## Oryza sativa Os01g0749200 – Os01g0749200 protein [Q94J17]

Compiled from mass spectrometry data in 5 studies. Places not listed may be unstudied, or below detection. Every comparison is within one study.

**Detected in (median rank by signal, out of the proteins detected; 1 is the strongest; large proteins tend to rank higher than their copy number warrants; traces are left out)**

- seedling — no. 910 of 4200 (1 study)
- leaf — no. 1400 of 7500 (3 studies, 1400 to 1800)
- shoot — no. 1600 of 4300 (1 study)
- shoot (Oryza sativa with Rhizoctonia solani) — no. 1700 of 4300 (1 study)